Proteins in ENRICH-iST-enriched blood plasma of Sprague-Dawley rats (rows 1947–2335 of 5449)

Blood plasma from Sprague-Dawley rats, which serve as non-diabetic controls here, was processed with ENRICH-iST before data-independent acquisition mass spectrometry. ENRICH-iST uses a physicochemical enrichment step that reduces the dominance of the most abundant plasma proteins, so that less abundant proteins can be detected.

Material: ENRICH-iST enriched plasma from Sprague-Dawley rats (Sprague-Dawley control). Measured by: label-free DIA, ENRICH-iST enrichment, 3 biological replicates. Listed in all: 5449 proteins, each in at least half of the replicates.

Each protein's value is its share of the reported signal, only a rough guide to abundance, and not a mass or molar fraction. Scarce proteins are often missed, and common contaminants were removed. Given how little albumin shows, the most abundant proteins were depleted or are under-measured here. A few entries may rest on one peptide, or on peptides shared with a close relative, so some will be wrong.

Protein S100-A9 (S100a9): 20 ppm; Electrogenic aspartate/glutamate antiporter SLC25A12, mitochondrial (Slc25a12): 19 ppm; formate--tetrahydrofolate ligase (Mthfd1l): 19 ppm; Lysosomal trafficking regulator (Lyst): 19 ppm; Cytosolic Fe-S cluster assembly factor NUBP2 (Nubp2): 19 ppm; S-adenosylmethionine synthase isoform type-1 (Mat1a): 19 ppm; UDP-glucuronic acid decarboxylase 1 (Uxs1): 19 ppm; E3 ubiquitin-protein ligase CBL-B (Cblb): 19 ppm; Mitochondrial import receptor subunit TOM40 homolog (Tomm40): 19 ppm; Acyl-CoA dehydrogenase family member 11 (Acad11): 19 ppm.
Ras homolog family member F, filopodia associated (Rhof): 19 ppm; Rab3 GTPase-activating protein non-catalytic subunit (Rab3gap2): 19 ppm; V-type proton ATPase subunit F (Atp6v1f): 19 ppm; Collagen alpha-1(XI) chain (Col11a1): 19 ppm; DDRGK domain-containing protein 1 (Ddrgk1): 19 ppm; Proteasome subunit alpha type-1 (Psma1): 19 ppm; EH domain-containing protein 1 (Ehd1): 19 ppm; Activator of HSP90 ATPase homolog 2 (Ahsa2): 19 ppm; Calcium-binding and coiled-coil domain-containing protein 1 (Calcoco1): 19 ppm; FRY like transcription coactivator (Fryl): 19 ppm.
ATP-binding cassette sub-family A member 7 (Abca7): 19 ppm; Ubiquitin-like modifier-activating enzyme 5 (Uba5): 19 ppm; Phosphoacetylglucosamine mutase (Pgm3): 19 ppm; Transmembrane protein 43 (Tmem43): 19 ppm; Fumarylacetoacetase (Fah): 19 ppm; Proteasome subunit beta type-1 (Psmb1): 19 ppm; Glyoxalase domain-containing protein 4 (Glod4): 19 ppm; Matrix remodeling-associated protein 8 (Mxra8): 19 ppm; SOGA family member 3 (Soga3): 19 ppm; Carnitine O-palmitoyltransferase 1, liver isoform (Cpt1a): 19 ppm.
N-acetylgalactosaminyltransferase 7 (Galnt7): 19 ppm; 5'-AMP-activated protein kinase subunit beta-1 (Prkab1): 19 ppm; Proteasome 26S subunit, ATPase 6 (Psmc6): 19 ppm; Ig-like domain-containing protein (AABR07061136.1): 19 ppm; Flotillin-1 (Flot1): 19 ppm; eIF5-mimic protein 1 (Bzw2): 19 ppm; RCR-type E3 ubiquitin transferase (Mycbp2): 19 ppm; Trafficking protein particle complex subunit 4 (Trappc4): 19 ppm; Pyridine nucleotide-disulfide oxidoreductase domain-containing protein 2 (Pyroxd2): 19 ppm; C2 calcium-dependent domain containing 2 (C2cd2): 19 ppm.
U6 snRNA-associated Sm-like protein LSm4 (Lsm4): 19 ppm; Density-regulated protein (Denr): 19 ppm; Aldehyde dehydrogenase family 3 member A2 (Aldh3a2): 19 ppm; HAUS augmin-like complex, subunit 7 (Haus7): 19 ppm; Protein SEC13 homolog (Sec13): 19 ppm; N-acetylglucosamine-1-phosphodiester alpha-N-acetylglucosaminidase (Nagpa): 19 ppm; Hsp90 co-chaperone Cdc37 (Cdc37): 19 ppm; 1-acylglycerol-3-phosphate O-acyltransferase 5 (Agpat5): 19 ppm; Retinal rod rhodopsin-sensitive cGMP 3',5'-cyclic phosphodiesterase subunit delta (Pde6d): 19 ppm; ASPSCR1 tether for SLC2A4, UBX domain containing (Aspscr1): 19 ppm.
Methylcrotonoyl-CoA carboxylase beta chain, mitochondrial (Mccc2): 19 ppm; Proteasome 26S subunit, non-ATPase 3 (Psmd3): 19 ppm; Collagen triple helix repeat-containing protein 1 (Cthrc1): 19 ppm; Beta-hexosaminidase subunit beta (Hexb): 19 ppm; Ig-like domain-containing protein (ENSRNOG00000066971): 19 ppm; Testis expressed 264 (Tex264): 19 ppm; MIA SH3 domain ER export factor 3 (Mia3): 18 ppm; Nascent polypeptide associated complex subunit alpha (Naca): 18 ppm; Phosphatidylinositol-4-phosphate 3-kinase, catalytic subunit type 2 beta (Pik3c2b): 18 ppm; GDNF family receptor alpha-2 (Gfra2): 18 ppm.
Tubulin gamma-1 chain (Tubg1): 18 ppm; 5'-nucleotidase (Nt5e): 18 ppm; Dedicator of cytokinesis 7 (Dock7): 18 ppm; Dihydropyrimidinase-related protein 2 (Dpysl2): 18 ppm; Triokinase/FMN cyclase (Tkfc): 18 ppm; Endophilin-B2 (Sh3glb2): 18 ppm; Aldehyde dehydrogenase family 16 member A1 (Aldh16a1): 18 ppm; Mitochondrial import inner membrane translocase subunit TIM44 (Timm44): 18 ppm; Cathepsin W (Ctsw): 18 ppm; Acyl-protein thioesterase 2 (Lypla2): 18 ppm.
Coiled-coil domain containing 9 (Ccdc9): 18 ppm; DNA damage inducible 1 homolog 2 (Ddi2): 18 ppm; Transmembrane protein 263 (Tmem263): 18 ppm; Hydroxymethylglutaryl-CoA synthase, mitochondrial (Hmgcs2): 18 ppm; Small ribosomal subunit protein eS1 (Rps3a): 18 ppm; Synaptojanin-2-binding protein (Synj2bp): 18 ppm; Exportin-2 (Cse1l): 18 ppm; Dynein light chain 2, cytoplasmic (Dynll2): 18 ppm; dolichyl-phosphate-mannose--protein mannosyltransferase (Tmtc3): 18 ppm; Elastin microfibril interfacer 2 (Emilin2): 18 ppm.
Methionine aminopeptidase 2 (Metap2): 18 ppm; Prolargin (Prelp): 18 ppm; HCLS1 binding protein 3 (Hs1bp3): 18 ppm; Collagen type XIV alpha 1 chain (Col14a1): 18 ppm; Heterogeneous nuclear ribonucleoproteins A2/B1 (Hnrnpa2b1): 18 ppm; Heme oxygenase 2 (Hmox2): 18 ppm; Transmembrane 9 superfamily member 2 (Tm9sf2): 18 ppm; Leucine rich repeat containing 40 (Lrrc40): 18 ppm; Asporin (Aspn): 18 ppm; Joining chain of multimeric IgA and IgM (Jchain): 18 ppm.
Argininosuccinate synthase (Ass1): 18 ppm; NADH dehydrogenase [ubiquinone] 1 alpha subcomplex subunit 8 (Ndufa8): 18 ppm; P2Y purinoceptor 1 (P2ry1): 18 ppm; Cytosolic phospholipase A2 (Pla2g4a): 18 ppm; Protein YIPF3 (Yipf3): 18 ppm; Similar to CG14967-PA (Rskr): 18 ppm; Cytidine monophosphate-N-acetylneuraminic acid hydroxylase (Cmahp): 18 ppm; Exocyst complex component 1 (Exoc1): 18 ppm; Small ribosomal subunit protein uS11 (Rps14): 18 ppm; Dentin sialophosphoprotein (Dspp): 18 ppm.
Ig-like domain-containing protein (LOC100360761): 18 ppm, detected in 2 of 3; Ataxin-10 (Atxn10): 18 ppm; Cullin-3 (Cul3): 18 ppm; Protein transport protein Sec61 subunit alpha isoform 1 (Sec61a1): 18 ppm; Apolipoprotein D (Apod): 18 ppm; Semaphorin 4D (Sema4d): 18 ppm; Ig-like domain-containing protein (ENSRNOG00000066643): 18 ppm; OCIA domain-containing protein 1 (Ociad1): 18 ppm; NADH dehydrogenase [ubiquinone] 1 beta subcomplex subunit 7 (Ndufb7): 18 ppm; Myristoylated alanine-rich C-kinase substrate (Marcks): 18 ppm.
5'-nucleotidase domain-containing protein 2 (Nt5dc2): 18 ppm; Serine/threonine-protein kinase MRCK alpha (Cdc42bpa): 18 ppm; Serine/threonine-protein kinase DCLK2 (Dclk2): 18 ppm; Coatomer subunit gamma-2 (Copg2): 18 ppm; Sulfatase modifying factor 2 (Sumf2): 18 ppm; Microtubule-associated protein 1A (Map1a): 17 ppm; Transmembrane protein 179B (Tmem179b): 17 ppm; Ig-like domain-containing protein (ENSRNOG00000069249): 17 ppm; Succinate dehydrogenase [ubiquinone] iron-sulfur subunit, mitochondrial (Sdhb): 17 ppm; La ribonucleoprotein 1, translational regulator (Larp1): 17 ppm.
FAS-associated factor 2 (Faf2): 17 ppm; Protein FAM3C (Fam3c): 17 ppm; Cell surface glycoprotein CD200 receptor 1 (Cd200r1): 17 ppm; 60 kDa heat shock protein, mitochondrial (LOC103694176): 17 ppm; Ras-related protein Rab-35 (Rab35): 17 ppm; non-specific serine/threonine protein kinase (Ksr1): 17 ppm; ER membrane protein complex subunit 4 (Emc4): 17 ppm; E3 ubiquitin-protein ligase UBR4 (Ubr4): 17 ppm; Biogenesis of lysosome-related organelles complex-1 subunit 2 (Bloc1s2): 17 ppm; TNF alpha induced protein 8 (Tnfaip8): 17 ppm.
Cathepsin F (Ctsf): 17 ppm; Breakpoint cluster region protein (Bcr): 17 ppm; Protein HTATIP2 (Htatip2): 17 ppm; 26S proteasome non-ATPase regulatory subunit 13 (Psmd13): 17 ppm; Adenylate cyclase type 6 (Adcy6): 17 ppm; STAM-binding protein (Stambp): 17 ppm; Hemicentin 2 (Hmcn2): 17 ppm; Ig-like domain-containing protein (ENSRNOG00000069071): 17 ppm; Immunoglobulin mu Fc receptor (Fcmr): 17 ppm; Succinate--CoA ligase [ADP/GDP-forming] subunit alpha, mitochondrial (Suclg1): 17 ppm.
Isocitrate dehydrogenase [NAD] subunit beta, mitochondrial (Idh3B): 17 ppm; Galanin peptides (Gal): 17 ppm; Alcohol dehydrogenase 1 (Adh1): 17 ppm; Patatin-like phospholipase domain containing 6 (Pnpla6): 17 ppm; AP-3 complex subunit mu-2 (Ap3m2): 17 ppm; Starch-binding domain-containing protein 1 (Stbd1): 17 ppm; Monocyte differentiation antigen CD14 (Cd14): 17 ppm; Mitogen activated protein kinase kinase 3 (Map2k3): 17 ppm; Thioredoxin reductase 2, mitochondrial (Txnrd2): 17 ppm; Potassium channel subfamily K member 6 (Kcnk6): 17 ppm.
Vacuolar protein sorting-associated protein 33B (Vps33b): 17 ppm; Syntaxin 16 (Stx16): 17 ppm; Cullin-associated NEDD8-dissociated protein 1 (Cand1): 17 ppm; Protein transport protein Sec61 subunit gamma (LOC108348617): 17 ppm; TBC1 domain family member 9B (Tbc1d9b): 17 ppm; Vasoactive intestinal polypeptide receptor 2 (Vipr2): 17 ppm; Inositol 1,4,5-trisphosphate-gated calcium channel ITPR2 (Itpr2): 17 ppm; Sterile alpha motif domain-containing protein 9-like (Samd9l1): 17 ppm; CD99 antigen-like protein 2 (Cd99l2): 17 ppm; Anthrax toxin receptor (Antxr2): 17 ppm.
F-box only protein 30 (Fbxo30): 17 ppm; Sphingolipid delta(4)-desaturase DES1 (Degs1): 17 ppm; NADH dehydrogenase [ubiquinone] 1 beta subcomplex subunit 6 (Ndufb6): 17 ppm; Endoplasmic reticulum-Golgi intermediate compartment protein (Ergic3): 17 ppm; Inhibin beta E chain (Inhbe): 17 ppm; Proteasome subunit alpha type-4 (Psma4): 17 ppm; Ras-related protein Rab-4B (Rab4b): 17 ppm; Inhibin beta B chain (Inhbb): 17 ppm; Dual specificity mitogen-activated protein kinase kinase 2 (Map2k2): 17 ppm; Ferritin heavy chain (Fth1): 17 ppm.
Cytochrome c oxidase assembly factor 3 (Coa3): 17 ppm; Trafficking protein particle complex subunit 12 (Trappc12): 17 ppm; Filamin B (Flnb): 17 ppm; Transcription and mRNA export factor ENY2 (Eny2): 17 ppm, detected in 2 of 3; Carbohydrate sulfotransferase 11 (Chst11): 17 ppm; Alpha-galactosidase (Gla): 17 ppm; Protein kinase C and casein kinase substrate in neurons 2 protein (Pacsin2): 17 ppm; MICOS complex subunit (Apool): 17 ppm; Beta-hexosaminidase subunit alpha (Hexa): 17 ppm; CUGBP Elav-like family member 2 (Celf2): 17 ppm.
Peptidyl-prolyl cis-trans isomerase (Pin4): 17 ppm; ubiquitinyl hydrolase 1 (Usp9x): 17 ppm; Sorting nexin family member 30 (Snx30): 17 ppm; DENN domain containing 2C (Dennd2c): 17 ppm; Coatomer subunit epsilon (Cope): 17 ppm; Mapk-regulated corepressor-interacting protein 1 (Mcrip1): 17 ppm; L-xylulose reductase (Dcxr): 17 ppm; Protein phosphatase 1, regulatory subunit 13B (Ppp1r13b): 17 ppm; Threonine--tRNA ligase 1, cytoplasmic (Tars1): 17 ppm; Cadherin 11 (Cdh11): 16 ppm.
3-phosphoinositide-dependent protein kinase 1 (Pdpk1): 16 ppm; ST3 beta-galactoside alpha-2,3-sialyltransferase 1 (St3gal1): 16 ppm; Acyl-protein thioesterase 1 (Lypla1): 16 ppm; Dipeptidyl peptidase 3 (Dpp3): 16 ppm; ribose-5-phosphate isomerase (Rpia): 16 ppm; Serine protease hepsin (Hpn): 16 ppm; Metaxin 2 (Mtx2): 16 ppm; Splicing factor 3b, subunit 2 (Sf3b2): 16 ppm; Volume-regulated anion channel subunit LRRC8D (Lrrc8d): 16 ppm; Serine/threonine-protein phosphatase 2A 55 kDa regulatory subunit B alpha isoform (Ppp2r2a): 16 ppm.
Myeloid-associated differentiation marker (Myadm): 16 ppm; Protein PRRC2A (Prrc2a): 16 ppm; Growth factor receptor-bound protein 10 (Grb10): 16 ppm; Grancalcin (Gca): 16 ppm; Methylthioribose-1-phosphate isomerase (Mri1): 16 ppm; Heterogeneous nuclear ribonucleoprotein Q acidic domain-containing protein (ENSRNOG00000069443): 16 ppm; Small ribosomal subunit protein RACK1 (Rack1): 16 ppm; CAD protein (Cad): 16 ppm; Calcium/calmodulin-dependent protein kinase type II subunit gamma (Camk2g): 16 ppm; Protein tyrosine phosphatase type IVA 2 (Ptp4a2): 16 ppm.
Endoplasmic reticulum aminopeptidase 1 (Erap1): 16 ppm; Sorting nexin-5 (Snx5): 16 ppm; Acid phosphatase 6, lysophosphatidic (Acp6): 16 ppm; Surfeit locus protein 1 (Surf1): 16 ppm; Small ribosomal subunit protein eS4 (Rps4x): 16 ppm; Lanosterol synthase (Lss): 16 ppm; Cathepsin S (Ctss): 16 ppm; Cytokine receptor-like factor 3 (Crlf3): 16 ppm; Ferroportin (Slc40a1): 16 ppm; V-type proton ATPase subunit H (Atp6v1h): 16 ppm.
Zinc ribbon domain containing 2 (Znrd2): 16 ppm; Dihydrolipoamide acetyltransferase component of pyruvate dehydrogenase complex (Dbt): 16 ppm; Lysine--tRNA ligase (Kars1): 16 ppm; Ig-like domain-containing protein (ENSRNOG00000067883): 16 ppm, detected in 2 of 3; Stonin-2 (Ston2): 16 ppm; Ig-like domain-containing protein (ENSRNOG00000065156): 16 ppm; Sphingomyelin phosphodiesterase (Smpd1): 16 ppm; SCY1 like pseudokinase 2 (Scyl2): 16 ppm; Cullin-5 (Cul5): 16 ppm; Serine/threonine-protein phosphatase 2A 56 kDa regulatory subunit (Ppp2r5c): 16 ppm.
Protein transport protein SEC23 (Sec23a): 16 ppm; Leucine rich repeats and calponin homology domain containing 3 (Lrch3): 16 ppm; YTH domain-containing family protein (Ythdf1): 16 ppm; Zinc finger ZZ-type and EF-hand domain containing 1 (Zzef1): 16 ppm; Adenylate cyclase 9 (Adcy9): 16 ppm; Mammalian ependymin-related protein 1 (Epdr1): 16 ppm; Protein phosphatase, Mg2+/Mn2+ dependent, 1L (Ppm1l): 16 ppm; WAP, follistatin/kazal, immunoglobulin, kunitz and netrin domain containing 2 (Wfikkn2): 16 ppm; Tumor protein p63-regulated gene 1-like protein (Tprg1l): 16 ppm; Emerin (Emd): 16 ppm.
Eukaryotic translation initiation factor 1A (Eif1a): 16 ppm; Trans-Golgi network integral membrane protein TGN38 (Ttgn1): 16 ppm; Glutaminase kidney isoform, mitochondrial (Gls): 16 ppm; Trinucleotide repeat containing adaptor 6B (Tnrc6b): 16 ppm; Dehydrogenase/reductase 7 (Dhrs7): 16 ppm; Histone H2B type 1 (Q00715): 16 ppm; Serine/threonine-protein kinase MRCK beta (Cdc42bpb): 16 ppm; Alpha-2-macroglobulin (A2m): 16 ppm; DnaJ homolog subfamily C member 5 (Dnajc5): 16 ppm; protein-ribulosamine 3-kinase (Fn3krp): 16 ppm.
PTB domain-containing engulfment adapter protein 1 (Gulp1): 16 ppm; Glycogen phosphorylase, brain form (Pygb): 16 ppm; TBC1 domain family, member 22a (Tbc1d22a): 16 ppm; Purine nucleoside phosphorylase (Pnp): 16 ppm; Poly(A) binding protein interacting protein 1 (Paip1): 16 ppm; Proteasome subunit beta type-7 (Psmb7): 16 ppm; Jumonji domain containing 7 (Jmjd7): 16 ppm, detected in 2 of 3; Glycogenin-1 (Gyg1): 16 ppm; Alpha-mannosidase 2 (Man2a1): 16 ppm; Anoctamin (Ano10): 16 ppm.
Chordin (Chrd): 16 ppm; Ras-related protein Ral-A (Rala): 16 ppm; Histone H4 (H4c2): 16 ppm; GTPase activating protein and VPS9 domains 1 (Gapvd1): 16 ppm; SEC24 homolog C, COPII coat complex component (Sec24c): 16 ppm; Hepatic triacylglycerol lipase (Lipc): 15 ppm; Similar to interferon-inducible GTPase (Ifgga2l1): 15 ppm; Tubulin beta chain (Tubb6): 15 ppm; 6-phosphofructo-2-kinase/fructose-2,6-bisphosphatase 2 (Pfkfb2): 15 ppm; 26S proteasome non-ATPase regulatory subunit 2 (Psmd2): 15 ppm.
L-lactate dehydrogenase B chain (Ldhb): 15 ppm; Presequence translocase associated motor 16 (Pam16): 15 ppm; Transaldolase (Taldo1): 15 ppm; Biogenesis of lysosomal organelles complex 1 subunit 4 (Bloc1s4): 15 ppm; Calsyntenin-3 (Clstn3): 15 ppm; Caspase-1 (Casp1): 15 ppm; Transcription factor A, mitochondrial (Tfam): 15 ppm; Elongation factor like GTPase 1 (Efl1): 15 ppm; Insulin-degrading enzyme (Ide): 15 ppm; Fatty acid synthase (Fasn): 15 ppm.
RING-type E3 ubiquitin transferase (Mib1): 15 ppm; Ig-like domain-containing protein (AABR07034730.2): 15 ppm; SH3 domain-binding glutamic acid-rich-like protein (Sh3bgrl2): 15 ppm; deoxyribose-phosphate aldolase (Dera): 15 ppm; Golgi resident protein GCP60 (Acbd3): 15 ppm; Cholecystokinin (Cck): 15 ppm; Protein SYS1 homolog (Sys1): 15 ppm; DnaJ heat shock protein family (Hsp40) member C13 (Dnajc13): 15 ppm; aminoacyl-tRNA hydrolase (Ptrhd1): 15 ppm; Small ribosomal subunit protein uS5 (Rps2): 15 ppm.
CD248 molecule (Cd248): 15 ppm; Plexin B2 (Plxnb2): 15 ppm; Isocitrate dehydrogenase [NAD] subunit gamma 1, mitochondrial (Idh3g): 15 ppm; UBX domain-containing protein 1 (Ubxn1): 15 ppm; Solute carrier family 27 member 4 (Slc27a4): 15 ppm; 26S proteasome non-ATPase regulatory subunit 1 (Psmd1): 15 ppm; Multimerin 2 (Mmrn2): 15 ppm; Furin (Furin): 15 ppm; C-type lectin domain family 2 member D11 (Clec2d11): 15 ppm; Kinesin family member 13B (Kif13b): 15 ppm.
Uncharacterized protein C6orf47 homolog (G4): 15 ppm; Stomatin-like protein 2, mitochondrial (Stoml2): 15 ppm; Glutathione S-transferase kappa 1 (Gstk1): 15 ppm; Proteasome subunit alpha type-2 (Psma2): 15 ppm; Septin-8 (Septin8): 15 ppm; Kinesin-like protein (Kif3b): 15 ppm; TAR DNA-binding protein 43 (Tardbp): 15 ppm; CLIP-associating protein 2 (Clasp2): 15 ppm; E3 ubiquitin-protein ligase KCMF1 (Kcmf1): 15 ppm; Rap guanine nucleotide exchange factor 2 (Rapgef2): 15 ppm.
UBX domain-containing protein 4 (Ubxn4): 15 ppm; Flotillin-2 (Flot2): 15 ppm; GDP-mannose 4,6-dehydratase (Gmds): 15 ppm; Neutrophilic granule protein (Ngp): 15 ppm; Golgin A3 (Golga3): 15 ppm; Arginyl-tRNA--protein transferase 1 (Ate1): 15 ppm; Phosphoprotein associated with glycosphingolipid-enriched microdomains 1 (Pag1): 15 ppm; Exocyst complex component 7 (Exoc7): 15 ppm; Dolichol-phosphate mannosyltransferase subunit 3 (Dpm3): 15 ppm; Developmentally regulated GTP binding protein 2 (Drg2): 15 ppm.
F-BAR domain only protein 2 (Fcho2): 15 ppm; receptor protein-tyrosine kinase (Ephb4): 15 ppm; Caspase-6 (Casp6): 15 ppm; Protein XRP2 (Rp2): 15 ppm; Mitochondrial import inner membrane translocase subunit TIM50 (Timm50): 15 ppm; B-cell receptor-associated protein (Bcap29): 15 ppm; Phosphoribosyl pyrophosphate synthase-associated protein 1 (Prpsap1): 15 ppm; Alpha-1,3/1,6-mannosyltransferase ALG2 (Alg2): 15 ppm; R3H domain containing 2 (R3hdm2): 15 ppm; Major facilitator superfamily domain containing 2B (Mfsd2b): 15 ppm.
Mast cell protease 1 (Mcpt1): 15 ppm; UTP--glucose-1-phosphate uridylyltransferase (Ugp2): 15 ppm; Eukaryotic translation initiation factor 3 subunit M (Eif3m): 15 ppm; PAT complex subunit CCDC47 (Ccdc47): 15 ppm; Apoptosis regulator BAX (Bax): 15 ppm; Histidine triad nucleotide binding protein 2 (Hint2): 15 ppm; Small ribosomal subunit protein eS8 (Rps8): 15 ppm; Acyl-CoA thioesterase 9 (Acot9): 15 ppm; La ribonucleoprotein 4B (Larp4b): 15 ppm; Splicing factor 3B subunit 4 (Sf3b4): 15 ppm.
ATP binding cassette subfamily E member 1 (Abce1): 15 ppm; Protein disulfide isomerase Creld2 (Creld2): 15 ppm; Pleckstrin homology and FYVE domain containing 2 (Plekhf2): 15 ppm; Exostosin glycosyltransferase 2 (Ext2): 15 ppm; Importin subunit alpha-5 (Kpna1): 15 ppm; Mitogen-activated protein kinase kinase 6 (Map2k6): 15 ppm; UHRF1 binding protein 1-like (Bltp3b): 14 ppm; Tricarboxylate transport protein, mitochondrial (Slc25a1): 14 ppm; Aminopeptidase N (Anpep): 14 ppm; Activating signal cointegrator 1 complex subunit 3 (Ascc3): 14 ppm.
CYFIP related Rac1 interactor B (Cyrib): 14 ppm; Ubiquitin conjugation factor E4 A (Ube4a): 14 ppm; glutaminyl-peptide cyclotransferase (Qpct): 14 ppm; Elastin (Eln): 14 ppm; Sorting nexin-27 (Snx27): 14 ppm; Ig-like domain-containing protein (ENSRNOG00000066926): 14 ppm; Mannose-1-phosphate guanylyltransferase regulatory subunit alpha (Gmppa): 14 ppm; cullin-RING-type E3 NEDD8 transferase (Rbx1): 14 ppm; Glycoprotein 6 (platelet) (Gp6): 14 ppm; 45 kDa calcium-binding protein (Sdf4): 14 ppm.
N-terminal amino-acid N(alpha)-acetyltransferase NatA (Naa10): 14 ppm; Vesicle transport protein SFT2B (Sft2d2): 14 ppm; BAG family molecular chaperone regulator 5 (Bag5): 14 ppm; ER membrane protein complex subunit 2 (Emc2): 14 ppm; Cytochrome c oxidase subunit 6A1, mitochondrial (Cox6a1): 14 ppm; Guanylate cyclase soluble subunit beta-1 (Gucy1b1): 14 ppm; Exocyst complex component 8 (Exoc8): 14 ppm; BRISC and BRCA1-A complex member 1 (Babam1): 14 ppm; Golgi apparatus protein 1 (Glg1): 14 ppm; 26S proteasome non-ATPase regulatory subunit 5 (Psmd5): 14 ppm.
Proteasome 26S subunit, non-ATPase 14 (Psmd14): 14 ppm; Phosphatidylinositol 3-kinase regulatory subunit alpha (Pik3r1): 14 ppm; Ubiquitin carboxyl-terminal hydrolase 15 (Usp15): 14 ppm; AN1-type zinc finger protein 2B (Zfand2b): 14 ppm; Endoplasmic reticulum oxidoreductase 1 beta (Ero1b): 14 ppm; phosphoinositide 5-phosphatase (Inpp5b): 14 ppm; Acyl-CoA-binding protein (Dbi): 14 ppm; Large ribosomal subunit protein eL22 (Rpl22): 14 ppm; DnaJ heat shock protein family (Hsp40) member B4 (Dnajb4): 14 ppm; Dipeptidase 2 (Dpep2): 14 ppm.
Nudix hydrolase 16 (Nudt16): 14 ppm; Glutamine--tRNA ligase (Qars1): 14 ppm; RING-type E3 ubiquitin transferase (Trim56): 14 ppm; CKLF-like MARVEL transmembrane domain containing 6 (Cmtm6): 14 ppm; Small ribosomal subunit protein eS10 (Rps10): 14 ppm; PEST proteolytic signal-containing nuclear protein (Pcnp): 14 ppm; Katanin p80 WD40 repeat-containing subunit B1 (Katnb1): 14 ppm; Inositol hexakisphosphate and diphosphoinositol-pentakisphosphate kinase (Ppip5k2): 14 ppm; RAB guanine nucleotide exchange factor 1 (Rabgef1): 14 ppm.